**Protein content of longissimus dorsi muscle from newborn large-body Lijiang pigs [1-505 of 5058]**

The Lijiang pig is an indigenous breed from Yunnan, China, whose animals fall naturally into a large, fast-growing type and a small, slow-growing type. Longissimus dorsi, the main loin muscle, was taken from large-body piglets at birth (0 months). At this age pig skeletal muscle is still immature and its fibre types are not yet fully differentiated.

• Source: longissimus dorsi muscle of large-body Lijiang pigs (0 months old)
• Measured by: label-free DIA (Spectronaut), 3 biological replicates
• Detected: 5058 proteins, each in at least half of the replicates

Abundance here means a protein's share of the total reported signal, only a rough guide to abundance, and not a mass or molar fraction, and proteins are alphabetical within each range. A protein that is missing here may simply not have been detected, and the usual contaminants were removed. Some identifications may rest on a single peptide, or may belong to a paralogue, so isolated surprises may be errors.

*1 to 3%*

| gene or accession | protein name |
| --- | --- |
| ACTC1 | actin alpha cardiac muscle 1 |
| COL1A2 | collagen type I alpha 2 chain |
| DES | Desmin |
| ENSSSCP00000005884.2 |  |
| ENSSSCP00000008517.2 |  |
| ENSSSCP00000017116.5 | myosin light chain 1 |
| ENSSSCP00000067521.1 |  |
| ENSSSCP00000075567.1 | tropomyosin 3 |
| H1-3 | H1.3 linker histone, cluster member |
| MYH1 | myosin heavy chain 1 |
| MYL11 | myosin light chain 11 |
| VIM | Vimentin |

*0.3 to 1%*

| gene or accession | description |
| --- | --- |
| ACTB | Actin, cytoplasmic 1 |
| ACTBL2 | actin beta like 2 |
| ACTN2 | actinin alpha 2 |
| ALDOA | aldolase, fructose-bisphosphate A |
| APOBEC2 | apolipoprotein B mRNA editing enzyme catalytic subunit 2 |
| ATP2A1 | ATPase sarcoplasmic/endoplasmic reticulum Ca2+ transporting 1 |
| ATP5F1A | ATP synthase F(1) complex subunit alpha, mitochondrial |
| CKM | creatine kinase, M-type |
| COL14A1 | collagen type XIV alpha 1 chain |
| COL1A1 | collagen type I alpha 1 chain |
| COL6A2 | collagen type VI alpha 2 chain |
| COX4I1 | cytochrome c oxidase subunit 4I1 |
| ENO1 | enolase 1 |
| ENSSSCP00000010514.2 |  |
| ENSSSCP00000019078.3 |  |
| ENSSSCP00000028820.2 |  |
| ENSSSCP00000039377.2 | AHNAK nucleoprotein |
| ENSSSCP00000042503.2 | prothymosin alpha |
| FHL1 | four and a half LIM domains 1 |
| GAPDH | glyceraldehyde-3-phosphate dehydrogenase |
| H2AC20 | H2A clustered histone 20 |
| HSPB1 | heat shock protein family B (small) member 1 |
| LDHB | L-lactate dehydrogenase B chain |
| MDH1 | Malate dehydrogenase, cytoplasmic |
| MDH2 | malate dehydrogenase 2 |
| MYBPC1 | myosin binding protein C1 |
| MYH7 | Myosin-7 |
| MYH8 | myosin heavy chain 8 |
| MYL2 | myosin light chain 2 |
| MYL3 | myosin light chain 3 |
| MYL4 | Myosin light chain 4 |
| MYL6B | myosin light chain 6B |
| OGN | osteoglycin |
| P62802 | Histone H4 |
| SLC25A4 | solute carrier family 25 member 4 |
| SLC25A5 | solute carrier family 25 member 5 |
| TNNC2 | troponin C2, fast skeletal type |
| TNNI1 | troponin I1, slow skeletal type |
| TPM1 | tropomyosin 1 |
| YWHAB | tyrosine 3-monooxygenase/tryptophan 5-monooxygenase activation protein beta |

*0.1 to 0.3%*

| gene or accession | protein name |
| --- | --- |
| ABCB6 | ATP binding cassette subfamily B member 6 (Langereis blood group) |
| ACADL | Long-chain specific acyl-CoA dehydrogenase, mitochondrial |
| ACADM | Medium-chain specific acyl-CoA dehydrogenase, mitochondrial |
| ACO2 | aconitase 2 |
| ACTA1 | Actin, alpha skeletal muscle |
| ACTG1 | actin gamma 1 |
| AGL | amylo-alpha-1, 6-glucosidase, 4-alpha-glucanotransferase |
| AK1 | Adenylate kinase isoenzyme 1 |
| ALB | albumin |
| ANXA6 | annexin A6 |
| APOA1 | apolipoprotein A1 |
| ATP2A2 | Sarcoplasmic/endoplasmic reticulum calcium ATPase 2 |
| ATP5F1D | ATP synthase F1 subunit delta |
| ATP5MF | ATP synthase F(0) complex subunit f, mitochondrial |
| ATP5PB | ATP synthase peripheral stalk-membrane subunit b |
| BIN1 | bridging integrator 1 |
| CA3 | Carbonic anhydrase 3 |
| CALM2 | calmodulin 2 |
| CASQ2 | calsequestrin 2 |
| CFL1 | Cofilin-1 |
| CFL2 | Cofilin-2 |
| COL12A1 | collagen type XII alpha 1 chain |
| COL6A1 | collagen type VI alpha 1 chain |
| COL6A3 | collagen type VI alpha 3 chain |
| COX5B | Cytochrome c oxidase subunit 5B, mitochondrial |
| COX7A2 | cytochrome c oxidase subunit 7A2 |
| CRYAB | Alpha-crystallin B chain |
| CS | Citrate synthase, mitochondrial |
| CSRP3 | cysteine and glycine rich protein 3 |
| CYCS | Cytochrome c |
| DCN | decorin |
| EEF1A2 | eukaryotic translation elongation factor 1 alpha 2 |
| EFTUD2 | elongation factor Tu GTP binding domain containing 2 |
| ENO3 | enolase 3 |
| ENSSSCP00000002691.4 |  |
| ENSSSCP00000002692.3 |  |
| ENSSSCP00000006564.3 | fatty acid binding protein 5 |
| ENSSSCP00000017179.4 |  |
| ENSSSCP00000018967.3 |  |
| ENSSSCP00000051152.2 |  |
| ENSSSCP00000052902.2 | LIM domain binding 3 |
| ENSSSCP00000059047.1 |  |
| ENSSSCP00000065907.1 |  |
| ENSSSCP00000067235.1 |  |
| ENSSSCP00000074600.1 |  |
| ENSSSCP00000077049.1 |  |
| ENSSSCP00000079934.1 |  |
| ETFA | electron transfer flavoprotein subunit alpha |
| FABP3 | Fatty acid-binding protein, heart |
| FLNC | filamin C |
| FMOD | fibromodulin |
| GOT2 | glutamic-oxaloacetic transaminase 2 |
| H3-3A | Histone H3.3 |
| HNRNPA2B1 | heterogeneous nuclear ribonucleoprotein A2/B1 |
| HNRNPK | heteroous nuclear ribonucleoprotein K |
| HSP90AA1 | heat shock protein 90 alpha family class A member 1 |
| HSPA8 | heat shock protein family A (Hsp70) member 8 |
| HSPB6 | heat shock protein family B (small) member 6 |
| HSPD1 | heat shock protein family D (Hsp60) member 1 |
| HSPE1;pep |  |
| IDH2 | isocitrate dehydrogenase (NADP(+)) 2 |
| KLHL41 | kelch like family member 41 |
| LGALS1 | galectin 1 |
| LMCD1 | LIM and cysteine rich domains 1 |
| LMNA | lamin A/C |
| LUM | lumican |
| MPZ | myelin protein zero |
| MYH13 | myosin heavy chain 13 |
| MYH3 | myosin heavy chain 3 |
| MYH7B | myosin heavy chain 7B |
| MYOM1 | myomesin 1 |
| MYOM2 | myomesin 2 |
| MYOT | myotilin |
| NEB | nebulin |
| NES | nestin |
| NME2 | Nucleoside diphosphate kinase B |
| OBSCN | obscurin, cytoskeletal calmodulin and titin-interacting RhoGEF |
| PDHA1 | pyruvate dehydrogenase E1 subunit alpha 1 |
| PDLIM3 | PDZ and LIM domain 3 |
| PDLIM5 | PDZ and LIM domain 5 |
| PGAM2 | phosphoglycerate mutase 2 |
| PGK1 | phosphoglycerate kinase 1 |
| PIAS2 | protein inhibitor of activated STAT 2 |
| PKM | pyruvate kinase M1/2 |
| PLEC | plectin |
| PLIN4 | perilipin 4 |
| PPIA | Peptidyl-prolyl cis-trans isomerase A |
| PPIE | peptidylprolyl isomerase E |
| PRDX3 | peroxiredoxin 3 |
| PREX2 | phosphatidylinositol-3,4,5-trisphosphate dependent Rac exchange factor 2 |
| PYGM | glycogen phosphorylase, muscle associated |
| RPS27A | ribosomal protein S27a |
| RTN4 | reticulon 4 |
| SLC25A3 | solute carrier family 25 member 3 |
| SLC25A6 | solute carrier family 25 member 6 |
| SPTBN1 | spectrin beta, non-erythrocytic 1 |
| SRL | sarcalumenin |
| TNNC1 | Troponin C, slow skeletal and cardiac muscles |
| TNNI2 | troponin I2, fast skeletal type |
| TNNT1 | troponin T1, slow skeletal type |
| TNNT3 | troponin T3, fast skeletal type |
| TPI1 | triosephosphate isomerase 1 |
| TRIM72 | tripartite motif containing 72 |
| TUBA1B | Tubulin alpha-1B chain |
| TUBA4A | tubulin alpha 4a |
| TUBB4B | tubulin beta 4B class IVb |
| TUFM | Tu translation elongation factor, mitochondrial |
| VCP | valosin containing protein |
| VDAC1 | Non-selective voltage-gated ion channel VDAC1 |
| VDAC2 | Non-selective voltage-gated ion channel VDAC2 |
| VDAC3 | voltage dependent anion channel 3 |
| YWHAE | tyrosine 3-monooxygenase/tryptophan 5-monooxygenase activation protein epsilon |

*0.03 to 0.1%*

| id | name |
| --- | --- |
| ACAA2 | acetyl-CoA acyltransferase 2 |
| ACADVL | acyl-CoA dehydrogenase very long chain |
| ACAT1 | acetyl-CoA acetyltransferase 1 |
| ACSL1 | acyl-CoA synthetase long chain family member 1 |
| ACTN4 | actinin alpha 4 |
| ADIPOQ | adiponectin, C1Q and collagen domain containing |
| ADSS1 | adenylosuccinate synthase 1 |
| AGT | angiotensinogen |
| AIFM1 | apoptosis inducing factor mitochondria associated 1 |
| AKAP12 | A-kinase anchoring protein 12 |
| AKR1B1 | aldo-keto reductase family 1 member B |
| ALDH9A1 | 4-trimethylaminobutyraldehyde dehydrogenase |
| ALDOC | aldolase, fructose-bisphosphate C |
| ANKRD2 | ankyrin repeat domain 2 |
| ANXA2 | annexin A2 |
| ANXA5 | annexin A5 |
| APOH | apolipoprotein H |
| ARHGDIA | Rho GDP dissociation inhibitor alpha |
| ART3 | ADP-ribosyltransferase 3 (inactive) |
| ASPH | aspartate beta-hydroxylase |
| ASPN | asporin |
| ATP1A2 | Sodium/potassium-transporting ATPase subunit alpha-2 |
| ATP1B1 | Sodium/potassium-transporting ATPase subunit beta-1 |
| ATP2A3 | Sarcoplasmic/endoplasmic reticulum calcium ATPase 3 |
| ATP5F1C | ATP synthase F1 subunit gamma |
| ATP5ME | ATP synthase F(0) complex subunit e, mitochondrial |
| ATP5PF | ATP synthase peripheral stalk subunit F6 |
| ATP5PO |  |
| BAG3 | BAG cochaperone 3 |
| BCAM | basal cell adhesion molecule |
| BLVRB | biliverdin reductase B |
| BRF2 | BRF2 RNA polymerase III transcription initiation factor subunit |
| CACNA2D1 | calcium voltage-gated channel auxiliary subunit alpha2delta 1 |
| CALR | Calreticulin |
| CALU | calumenin |
| CAPZA2 | F-actin-capping protein subunit alpha-2 |
| CAPZB | capping actin protein of muscle Z-line subunit beta |
| CASQ1 | calsequestrin 1 |
| CAT | catalase |
| CAV1 | caveolin 1 |
| CAVIN1 | caveolae associated protein 1 |
| CAVIN4 | caveolae associated protein 4 |
| CCT2 | chaperonin containing TCP1 subunit 2 |
| CCT3 | chaperonin containing TCP1 subunit 3 |
| CCT4 | chaperonin containing TCP1 subunit 4 |
| CCT8 | chaperonin containing TCP1 subunit 8 |
| CDC37 | cell division cycle 37, HSP90 cochaperone |
| CKMT2 | creatine kinase, mitochondrial 2 |
| CLTC | clathrin heavy chain |
| COL3A1 | collagen type III alpha 1 chain |
| COQ8A | coenzyme Q8A |
| COX2 | mitochondrially encoded cytochrome c oxidase II |
| COX5A | cytochrome c oxidase subunit 5A |
| COX6C | cytochrome c oxidase subunit 6C |
| COX7A1 | Cytochrome c oxidase subunit 7A1, mitochondrial |
| COX7C | Cytochrome c oxidase subunit 7C, mitochondrial |
| CYB5R3 | cytochrome b5 reductase 3 |
| CYC1 | cytochrome c1 |
| DAG1 | dystroglycan 1 |
| DAPK1 | death associated protein kinase 1 |
| DBI | Acyl-CoA-binding protein |
| DDAH2 | dimethylarginine dimethylaminohydrolase 2 |
| DDX39B | Spliceosome RNA helicase DDX39B |
| DDX49 | DEAD-box helicase 49 |
| DECR1 | 2,4-dienoyl-CoA reductase 1 |
| DLAT | dihydrolipoamide S-acetyltransferase |
| DLD | dihydrolipoamide dehydrogenase |
| DLST | dihydrolipoamide S-succinyltransferase |
| DMD | dystrophin |
| DPP4 | Dipeptidyl peptidase 4 |
| DPT | dermatopontin |
| DPYSL2 | dihydropyrimidinase like 2 |
| DPYSL3 | dihydropyrimidinase like 3 |
| DYSF | dysferlin |
| ECHS1 | enoyl-CoA hydratase, short chain 1 |
| ECI1 | enoyl-CoA delta isomerase 1 |
| EEF1B | Elongation factor 1-beta |
| EEF1D | eukaryotic translation elongation factor 1 delta |
| EEF2 | eukaryotic translation elongation factor 2 |
| EFCAB7 | phosphoglucomutase 1 |
| EHD1 | EH domain containing 1 |
| EHD2 | EH domain containing 2 |
| EIF4A1 | eukaryotic translation initiation factor 4A1 |
| EIF4G1 | eukaryotic translation initiation factor 4 gamma 1 |
| EIF4H | eukaryotic translation initiation factor 4H |
| ELOB | elongin B |
| ENSSSCP00000001135.4 | guanosine monophosphate reductase |
| ENSSSCP00000002548.3 |  |
| ENSSSCP00000004218.2 |  |
| ENSSSCP00000005849.4 |  |
| ENSSSCP00000009586.3 |  |
| ENSSSCP00000013652.3 |  |
| ENSSSCP00000013894.4 | eukaryotic translation elongation factor 1 gamma |
| ENSSSCP00000014877.3 | ADP ribosylation factor 1 |
| ENSSSCP00000016332.5 |  |
| ENSSSCP00000020707.2 | chaperonin containing TCP1 subunit 6A |
| ENSSSCP00000024062.3 | glutamine amidotransferase class 1 domain containing 3 |
| ENSSSCP00000031221.1 |  |
| ENSSSCP00000031752.2 |  |
| ENSSSCP00000034253.2 |  |
| ENSSSCP00000035282.3 | eukaryotic translation elongation factor 1 alpha 1 |
| ENSSSCP00000035393.2 |  |
| ENSSSCP00000035689.2 |  |
| ENSSSCP00000036255.1 | adipogenesis associated Mth938 domain containing |
| ENSSSCP00000037568.2 |  |
| ENSSSCP00000038299.1 |  |
| ENSSSCP00000038759.3 |  |
| ENSSSCP00000039776.3 |  |
| ENSSSCP00000039905.1 |  |
| ENSSSCP00000040902.1 |  |
| ENSSSCP00000041267.1 | nipsnap homolog 2 |
| ENSSSCP00000044127.1 | phosphoglycerate mutase 1 |
| ENSSSCP00000045653.2 |  |
| ENSSSCP00000045834.1 | laminin subunit alpha 2 |
| ENSSSCP00000046787.2 | S-phase kinase associated protein 1 |
| ENSSSCP00000049307.1 |  |
| ENSSSCP00000050879.2 |  |
| ENSSSCP00000051507.2 | synemin |
| ENSSSCP00000054427.1 | DEAD-box helicase 17 |
| ENSSSCP00000058104.2 |  |
| ENSSSCP00000060687.1 |  |
| ENSSSCP00000062444.2 | basigin |
| ENSSSCP00000069294.1 |  |
| ENSSSCP00000071705.2 |  |
| ENSSSCP00000072351.1 |  |
| ENSSSCP00000077160.1 |  |
| ENSSSCP00000078091.1 |  |
| ENSSSCP00000078560.1 |  |
| ENSSSCP00000078826.1 |  |
| ENSSSCP00000080390.1 |  |
| EPB41L2 | erythrocyte membrane protein band 4.1 like 2 |
| ERH | ERH mRNA splicing and mitosis factor |
| ESD | S-formylglutathione hydrolase |
| ETFB | Electron transfer flavoprotein subunit beta |
| ETFDH | electron transfer flavoprotein dehydrogenase |
| FABP4 | Fatty acid-binding protein, adipocyte |
| FBLN5 | fibulin 5 |
| FBN1 | fibrillin 1 |
| FBN2 | fibrillin 2 |
| FH | Fumarate hydratase, mitochondrial |
| FHL3 | four and a half LIM domains 3 |
| FKBP3 | FKBP prolyl isomerase 3 |
| FSCN1 | fascin actin-bundling protein 1 |
| GAPDH | Glyceraldehyde-3-phosphate dehydrogenase |
| GC | GC vitamin D binding protein |
| GDI2 | GDP dissociation inhibitor 2 |
| GLO1 | glyoxalase I |
| GLUD1 |  |
| GNB1 | G protein subunit beta 1 |
| GOT1 | Aspartate aminotransferase, cytoplasmic |
| GPD1 | glycerol-3-phosphate dehydrogenase 1 |
| GPI | Glucose-6-phosphate isomerase |
| GSN | gelsolin |
| GYS1 | glycogen synthase 1 |
| H1-0 | H1.0 linker histone |
| HADH | Hydroxyacyl-coenzyme A dehydrogenase, mitochondrial |
| HADHA | Trifunctional enzyme subunit alpha, mitochondrial |
| HADHB | hydroxyacyl-CoA dehydrogenase trifunctional multienzyme complex subunit beta |
| HINT1 | histidine triad nucleotide binding protein 1 |
| HNRNPA1 | heteroous nuclear ribonucleoprotein A1 |
| HNRNPD | heteroous nuclear ribonucleoprotein D |
| HNRNPH1 | heteroous nuclear ribonucleoprotein H1 |
| HNRNPM | heteroous nuclear ribonucleoprotein M |
| HNRNPU | heterogeneous nuclear ribonucleoprotein U |
| HSDL2 | hydroxysteroid dehydrogenase like 2 |
| HSP90AB1 | heat shock protein 90 alpha family class B member 1 |
| HSP90B1 | heat shock protein 90 beta family member 1 |
| HSPA1B | Heat shock 70 kDa protein 1B |
| HSPA5 | heat shock protein family A (Hsp70) member 5 |
| HSPA9 | heat shock protein family A (Hsp70) member 9 |
| HSPG2 | heparan sulfate proteoglycan 2 |
| IDH3A | isocitrate dehydrogenase (NAD(+)) 3 catalytic subunit alpha |
| ILF3 | interleukin enhancer binding factor 3 |
| IMMT | inner membrane mitochondrial protein |
| INA | internexin neuronal intermediate filament protein alpha |
| ITGB1 | integrin subunit beta 1 |
| ITIH4 | inter-alpha-trypsin inhibitor heavy chain 4 |
| ITPR1 | inositol 1,4,5-trisphosphate receptor type 1 |
| KERA | keratocan |
| KLHL40 | kelch like family member 40 |
| LAMB1 | laminin subunit beta 1 |
| LAMC1 | laminin subunit gamma 1 |
| LDHA | L-lactate dehydrogenase A chain |
| LMNB1 | lamin B1 |
| LMNB2 | lamin B2 |
| MACROD1 | mono-ADP ribosylhydrolase 1 |
| MAP4 | microtubule associated protein 4 |
| MCU | mitochondrial calcium uniporter |
| MSN | moesin |
| MYH14 | myosin heavy chain 14 |
| MYH6 | myosin heavy chain 6 |
| MYL12A | myosin light chain 12A |
| MYL6 | myosin light chain 6 |
| MYLK2 | myosin light chain kinase 2 |
| MYO6 | myosin VI |
| MYOM3 | myomesin 3 |
| MYOZ1 | Myozenin-1 |
| MYOZ2 | myozenin 2 |
| NAP1L4 | nucleosome assembly protein 1 like 4 |
| NCL | nucleolin |
| NDRG2 | NDRG family member 2 |
| NDUFA10 | NADH:ubiquinone oxidoreductase subunit A10 |
| NDUFA13 |  |
| NDUFA4 | NDUFA4 mitochondrial complex associated |
| NDUFA9 | NADH:ubiquinone oxidoreductase subunit A9 |
| NDUFAB1 | NADH:ubiquinone oxidoreductase subunit AB1 |
| NDUFB10 | NADH:ubiquinone oxidoreductase subunit B10 |
| NDUFB11 | NADH:ubiquinone oxidoreductase subunit B11 |
| NDUFB5 | NADH:ubiquinone oxidoreductase subunit B5 |
| NDUFB8 | NADH:ubiquinone oxidoreductase subunit B8 |
| NDUFC2 | NADH:ubiquinone oxidoreductase subunit C2 |
| NDUFS1 | NADH:ubiquinone oxidoreductase core subunit S1 |
| NDUFS2 | NADH:ubiquinone oxidoreductase core subunit S2 |
| NDUFS3 | NADH:ubiquinone oxidoreductase core subunit S3 |
| NDUFV1 | NADH:ubiquinone oxidoreductase core subunit V1 |
| NDUFV2 | NADH:ubiquinone oxidoreductase core subunit V2 |
| NID1 | nidogen 1 |
| NID2 | nidogen 2 |
| NNT | nicotinamide nucleotide transhydrogenase |
| NPEPPS | aminopeptidase puromycin sensitive |
| NPM1 | nucleophosmin 1 |
| NRAP | nebulin related anchoring protein |
| OGDH | oxoglutarate dehydrogenase |
| PACSIN3 | protein kinase C and casein kinase substrate in neurons 3 |
| PARK7 | Parkinsonism associated deglycase |
| PCBP1 | poly(rC) binding protein 1 |
| PCBP2 | poly(rC) binding protein 2 |
| PCMT1 | protein-L-isoaspartate (D-aspartate) O-methyltransferase |
| PCOLCE | procollagen C-endopeptidase enhancer |
| PDHB | pyruvate dehydrogenase E1 subunit beta |
| PDIA3 | protein disulfide isomerase family A member 3 |
| PDLIM1 | PDZ and LIM domain 1 |
| PDLIM3 | PDZ and LIM domain protein 3 |
| PFKM | phosphofructokinase, muscle |
| PGP | phosphoglycolate phosphatase |
| PHB1 | prohibitin 1 |
| PHB2 | prohibitin 2 |
| PLP2 |  |
| POSTN | periostin |
| PPIB | peptidylprolyl isomerase B |
| PPP1CB | Serine/threonine-protein phosphatase PP1-beta catalytic subunit |
| PPP1R12C | protein phosphatase 1 regulatory subunit 12C |
| PPP2CA | Serine/threonine-protein phosphatase 2A catalytic subunit alpha isoform |
| PRDX1 | peroxiredoxin 1 |
| PRDX2 | peroxiredoxin 2 |
| PRDX6 | Peroxiredoxin-6 |
| PRKACA | protein kinase cAMP-activated catalytic subunit alpha |
| PRXL2B | Prostamide/prostaglandin F synthase |
| PSMA1 | proteasome 20S subunit alpha 1 |
| PSMA4 | proteasome 20S subunit alpha 4 |
| PSMA7 | proteasome 20S subunit alpha 7 |
| PSMD3 | proteasome 26S subunit, non-ATPase 3 |
| PTBP1 | polypyrimidine tract binding protein 1 |
| RAB10 | RAB10, member RAS onco family |
| RAB11A | Ras-related protein Rab-11A |
| RAB14 | RAB14, member RAS onco family |
| RAB5A | Ras-related protein Rab-5A |
| RAB7A | RAB7A, member RAS onco family |
| RACGAP1 | Rac GTPase activating protein 1 |
| RACK1 | Small ribosomal subunit protein RACK1 |
| RAD23A | RAD23 homolog A, nucleotide excision repair protein |
| RAD23B | RAD23 homolog B, nucleotide excision repair protein |
| RAN | RAN, member RAS onco family |
| RAP1B | RAP1B, member of RAS oncogene family |
| RHOC | ras homolog family member C |
| RNH1 | ribonuclease/angiogenin inhibitor 1 |
| RPL4 | ribosomal protein L4 |
| RPLP0 | Large ribosomal subunit protein uL10 |
| RPLP1 | ribosomal protein lateral stalk subunit P1 |
| RPS12 | Small ribosomal subunit protein eS12 |
| RPS15A | ribosomal protein S15a |
| RPS3 | ribosomal protein S3 |
| RPS6KA3 | ribosomal protein S6 kinase A3 |
| RPS7 | ribosomal protein S7 |
| RPSA | Small ribosomal subunit protein uS2 |
| RTN2 | reticulon 2 |
| RYR1 | ryanodine receptor 1 |
| S100A10 | S100 calcium binding protein A10 |
| SAR1A | Small COPII coat GTPase SAR1A |
| SDHA | Succinate dehydrogenase [ubiquinone] flavoprotein subunit, mitochondrial |
| SDHB | succinate dehydrogenase complex iron sulfur subunit B |
| SERPINA1 |  |
| SERPINF1 | serpin family F member 1 |
| SERPINH1 | serpin family H member 1 |
| SLC25A11 | solute carrier family 25 member 11 |
| SLC25A12 | solute carrier family 25 member 12 |
| SLC4A1 | solute carrier family 4 member 1 |
| SLMAP | sarcolemma associated protein |
| SMPX | small muscle protein X-linked |
| SNRPD2 | small nuclear ribonucleoprotein D2 polypeptide |
| SOD2 | superoxide dismutase 2 |
| SPAG9 | sperm associated antigen 9 |
| SPTAN1 | spectrin alpha, non-erythrocytic 1 |
| SPTB | spectrin beta, erythrocytic |
| ST13 | ST13 Hsp70 interacting protein |
| STIP1 | stress induced phosphoprotein 1 |
| SUCLA2 | succinate-CoA ligase ADP-forming subunit beta |
| SYNE3 | spectrin repeat containing nuclear envelope family member 3 |
| SYNPO2 | synaptopodin 2 |
| SYNPO2L | synaptopodin 2 like |
| SYPL2 | synaptophysin like 2 |
| TAGLN | transgelin |
| TCAP | titin-cap |
| TF | transferrin |
| TGFBI | transforming growth factor beta induced |
| TGM2 | transglutaminase 2 |
| TMEM109 | transmembrane protein 109 |
| TMOD4 | tropomodulin 4 |
| TMSB10 | Thymosin beta-10 |
| TMSB4 | Thymosin beta-4 |
| TPM4 | Tropomyosin alpha-4 chain |
| TPPP3 | tubulin polymerization promoting protein family member 3 |
| TPR | translocated promoter region, nuclear basket protein |
| TUBB | Tubulin beta chain |
| TUBB2A | tubulin beta 2A class IIa |
| UBA1 | ubiquitin like modifier activating enzyme 1 |
| UBE2V2 | ubiquitin conjugating enzyme E2 V2 |
| UGGT1 | UDP-glucose glycoprotein glucosyltransferase 1 |
| UGP2 | UDP-glucose pyrophosphorylase 2 |
| UQCRB | ubiquinol-cytochrome c reductase binding protein |
| UQCRC1 | ubiquinol-cytochrome c reductase core protein 1 |
| UQCRC2 | ubiquinol-cytochrome c reductase core protein 2 |
| UQCRFS1 | ubiquinol-cytochrome c reductase, Rieske iron-sulfur polypeptide 1 |
| USP15 | ubiquitin specific peptidase 15 |
| VAT1 | vesicle amine transport 1 |
| VCL | Vinculin |
| WDR1 | WD repeat domain 1 |
| YWHAH | tyrosine 3-monooxygenase/tryptophan 5-monooxygenase activation protein eta |
| YWHAZ | tyrosine 3-monooxygenase/tryptophan 5-monooxygenase activation protein zeta |

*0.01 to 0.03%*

| gene or accession | description |
| --- | --- |
| COX17 | cytochrome c oxidase copper chaperone COX17 |
| EHD3 | EH domain containing 3 |
| ENSSSCP00000046445.2 |  |
| ENSSSCP00000052683.2 |  |
| HDGF | heparin binding growth factor |
| LASP1 | LIM and SH3 protein 1 |
| MYOZ3 | myozenin 3 |
| P4HB | prolyl 4-hydroxylase subunit beta |
| PBXIP1 | PBX homeobox interacting protein 1 |
| PRELP | proline and arginine rich end leucine rich repeat protein |
| RPN1 | ribophorin I |
| UQCR10 | ubiquinol-cytochrome c reductase, complex III subunit X |

Contractile and sarcomeric proteins dominate, including cardiac alpha-actin (ACTC1), myosin light chains and desmin. The perinatal myosin heavy chain MYH8 ranks close to fast MYH1 and slow MYH7, and cardiac actin is typical of fetal and neonatal skeletal muscle. Collagen I, vimentin and the fetal plasma protein fetuin-A (AHSG) are prominent, reflecting connective tissue and blood in newborn muscle.